Hemoglobin subunit gamma-2 (HBG2) in Homo sapiens [P69892]

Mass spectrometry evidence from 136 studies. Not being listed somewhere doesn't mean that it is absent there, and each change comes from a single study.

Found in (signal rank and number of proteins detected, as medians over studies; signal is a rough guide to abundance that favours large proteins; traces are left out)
* placenta — no. 4 of 1600 (3 studies, 2 to 17)
* placental villi (Homo sapiens with Zika virus) — no. 11 of 3200 (1 study)
* cerebellar cortex — no. 8 of 790 (1 study)
* placental villi — no. 17 of 3200 (1 study)
* spinal cord — no. 13 of 820 (1 study)
* dorsal subventricular zone — no. 13 of 770 (1 study)
* cerebellar white matter — no. 14 of 890 (1 study)
* medial ganglionic eminence — no. 22 of 760 (1 study)
* red blood cells — no. 22 of 480 (3 studies, 9 to 300)
* skull bone marrow — no. 72 of 4300 (1 study)
* striatum — no. 34 of 840 (1 study)
* lateral ganglionic eminence — no. 34 of 770 (1 study)
* amnion — no. 57 of 2100 (1 study)
* blood — no. 35 of 710 (3 studies, 20 to 130)
* ventricular zone — no. 69 of 2600 (1 study)
* subplate — no. 45 of 830 (1 study)
* endometrium — no. 100 of 4000 (1 study)
* pelvis bone marrow — no. 160 of 5500 (1 study)
* visceral adipose tissue — no. 120 of 1600 (1 study)
* subcutaneous adipose tissue — no. 190 of 3600 (2 studies, 110 to 270)
* drain fluid — no. 130 of 1500 (1 study)
* medulloblastoma — no. 320 of 7700 (2 studies, 71 to 560)
* umbilical artery — no. 83 of 500 (1 study)
* anterior lens capsule — no. 290 of 5500 (1 study)
* chorionic villi — no. 120 of 770 (1 study)
* cord blood plasma — no. 51 of 150 (1 study)
* vertebra bone marrow — no. 310 of 5400 (1 study)
* amniotic fluid cells — no. 200 of 1800 (3 studies, 200 to 810)
* cortical plate — no. 250 of 2600 (1 study)
* skeletal muscle interstitial fluid — no. 100 of 380 (1 study)
* surgical drain fluid — no. 220 of 1700 (1 study)
* sonicate fluid — no. 310 of 2700 (1 study)
* medulloblastoma tumor — no. 580 of 8300 (1 study)
* wound fluid — no. 180 of 750 (1 study)
* glioblastoma — no. 330 of 2300 (3 studies, 300 to 3300)
* type 2 skeletal muscle fibers — no. 340 of 1900 (1 study)
* ovarian tumor — no. 800 of 8900 (1 study)
* bile — no. 380 of 2000 (2 studies, 89 to 680)
* myocardium — no. 460 of 2800 (1 study)
* nasal secretions — no. 340 of 1400 (1 study)
* kidney — no. 560 of 2900 (3 studies, 180 to 3700)
* AML blasts — no. 760 of 5000 (1 study)
* uterosacral ligament — no. 320 of 870 (1 study)
* type 1 skeletal muscle fibers — no. 500 of 1900 (1 study)
* left atrium — no. 850 of 5300 (1 study)
* kidney stone — no. 250 of 400 (1 study)
* adrenal gland — no. 1100 of 6900 (2 studies, 510 to 1600)
* meninges — no. 700 of 2800 (2 studies)
* cerebral thrombus — no. 310 of 530 (1 study)
* dermal interstitial fluid — no. 310 of 480 (1 study)
* meningioma — no. 590 of 1600 (2 studies, 280 to 890)
* jejunal mucosa — no. 1200 of 6400 (1 study)
* spleen — no. 890 of 3200 (1 study)
* bronchoalveolar lavage fluid — no. 850 of 2800 (2 studies, 420 to 1300)
* retina — no. 1000 of 4100 (2 studies, 38 to 2000)
* lung adenocarcinoma — no. 1100 of 4800 (2 studies, 420 to 1900)
* skeletal muscle fibers — no. 850 of 2400 (2 studies, 380 to 1300)
* synovial membrane — no. 1500 of 7000 (1 study)
* glomerulus — no. 550 of 930 (3 studies, 410 to 1000)
* lung — no. 1400 of 5800 (5 studies, 500 to 4900)
* dental pulp — no. 550 of 870 (1 study)
* kidney tubulointerstitium — no. 1600 of 6800 (1 study)
* hippocampus — no. 1300 of 4100 (1 study)
* pelvis — no. 1500 of 5400 (1 study)
* skeletal muscle — no. 870 of 1900 (9 studies, middle half 550 to 950)
* temporal artery — no. 1300 of 4200 (1 study)
* breast — no. 1100 of 2600 (1 study)
* head and neck squamous cell carcinoma tumor — no. 2000 of 9200 (1 study)
* jejunal enterocytes — no. 1700 of 6200 (1 study)
* right atrium — no. 1600 of 5200 (2 studies, 1100 to 2000)
* skin — no. 1500 of 4700 (3 studies, 1100 to 1700)
* melanoma — no. 1500 of 4800 (1 study)
* esophagus — no. 1700 of 5900 (2 studies, 1500 to 1900)
* platelets — no. 1200 of 2600 (2 studies, 910 to 1500)
* ileum — no. 1500 of 3500 (1 study)
* occipital artery — no. 1600 of 4200 (1 study)
* liver — no. 1900 of 5600 (8 studies, middle half 1200 to 2300)
* aortic valve — no. 1600 of 3800 (1 study)
* colon mucosa — no. 1700 of 4200 (1 study)
* infected red blood cells (Plasmodium falciparum with Homo sapiens) — no. 1200 of 1900 (1 study)
* glomeruli — no. 1600 of 3100 (2 studies, 100 to 3000)
* kidney tubules — no. 2000 of 5000 (1 study)
* melanoma tumor — no. 1600 of 2700 (1 study)
* lung tumor — no. 2600 of 6800 (2 studies, 1800 to 3400)
* brain — no. 2100 of 4500 (2 studies, 1400 to 2800)
* thoracic aorta — no. 2700 of 6800 (1 study)
* prefrontal cortex — no. 2400 of 5100 (2 studies, 480 to 4400)
* skull — no. 2200 of 4200 (2 studies, 990 to 3500)
* colon — no. 2400 of 4800 (2 studies, 1200 to 3600)
* bone marrow plasma cells — no. 2700 of 4900 (2 studies, 2500 to 2900)
* hepatocytes — no. 3100 of 5200 (1 study)
* cerebral cortex — no. 3400 of 5500 (3 studies, 17 to 4600)

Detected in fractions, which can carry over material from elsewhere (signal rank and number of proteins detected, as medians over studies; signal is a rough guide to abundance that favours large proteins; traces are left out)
* retina, extracellular vesicles — no. 5 of 1300 (1 study)
* amniotic fluid, extracellular vesicles — no. 64 of 3400 (2 studies, 55 to 73)
* red blood cells, membrane vesicles — no. 41 of 410 (1 study)
* placenta, culture medium — no. 48 of 490 (1 study)
* blood, depleted of abundant proteins — no. 77 of 1100 (1 study)
* fetal cortex cerebroids, soluble ECM fraction — no. 130 of 2800 (1 study)
* red blood cells, membranes — no. 55 of 440 (1 study)
* fetal cortex cerebroids, insoluble extracellular matrix fraction — no. 150 of 2500 (1 study)
* hemodialysis filter membrane eluate, eluate — no. 110 of 1000 (1 study)
* liver, RIPA-soluble fraction — no. 200 of 2200 (1 study)
* saliva, extracellular vesicles — no. 170 of 1100 (1 study)
* amniotic fluid, depleted of abundant proteins (Homo sapiens with Human cytomegalovirus) — no. 160 of 960 (1 study)
* blood serum, depleted of abundant proteins — no. 150 of 590 (2 studies, 120 to 190)
* bone marrow, extracellular vesicles — no. 250 of 950 (1 study)
* aorta, whole extract — no. 360 of 2000 (1 study)
* aorta, heparin cation exchange peak — no. 390 of 1900 (1 study)
* aorta, anion exchange late peak — no. 380 of 1700 (1 study)
* fetal cortex cerebroids, cellular CHAPS-soluble fraction — no. 740 of 2700 (1 study)

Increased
* large extracellular vesicles isolated from blood plasma of healthy adults | 7 days storage vs immediate processing, citrate tube | quantified only in Citrate 7 d (n=3)
* human carotid artery tissue | complicated lesion vs healthy artery | quantified only in Complicated lesion (n=5)
* brain microvessels isolated from post-mortem human cortex | development group (neonates and infants) vs children and adults | quantified only in Development (n=10)
* full-thickness skin biopsies from leg wounds of healthy older adults | 2 days after wounding vs 1 day after wounding | 2.1-fold (n=14)
* full-thickness skin biopsies from leg wounds of healthy older adults | 7 days after wounding vs 1 day after wounding | 2-fold (n=14)

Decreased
* adrenal gland tissue from children | adrenocortical tumour vs normal adrenal tissue | 3.6-fold (n=32)
* albumin-depleted amniotic fluid from pregnant women | about 26 weeks vs about 20 weeks of gestation | 2.8-fold (n=7)
* high-abundance-protein-depleted serum from adult humans | COVID-19 patients vs healthy controls | 2.3-fold (n=7)
* serum from infants in a mother-infant cohort | 12 months of age vs 3 months of age | 11-fold (n=22)
* RIPA-soluble protein fraction of human liver tissue | severe alcohol-related hepatitis vs healthy liver | 5.8-fold (n=11)
* RIPA-soluble protein fraction of human liver tissue | severe alcohol-related hepatitis vs alcohol-related cirrhosis | 3.1-fold (n=12)
* lung tissue of non-small cell lung cancer patients | lung tumor vs normal tumor-adjacent tissue | 3.4-fold (n=25)
* erythrocyte membrane vesicles extruded from ghosts of human donor erythrocytes | blood frozen at -80 °C for 21 days vs fresh, extruded vesicles | 8.2-fold (n=3)
* erythrocyte membrane vesicles from human donor erythrocytes, purified by ultracentrifugation on a citrate cushion | blood frozen at -80 °C for 21 days vs fresh, ultracentrifuged vesicles | 7.3-fold (n=3)

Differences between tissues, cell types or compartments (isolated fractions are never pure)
* archival FFPE triple-negative breast cancer tissue, laser-microdissected cellular neighborhoods | immune-enriched vs tumor-enriched cellular neighborhood | 10-fold higher (n=4)
* microdissected layers of human developing neocortex | cortical plate vs ventricular zone | 2.3-fold lower (n=4, technical repeats)
* Homo sapiens | red blood cells vs dermal interstitial fluid | 54-fold higher (n=5)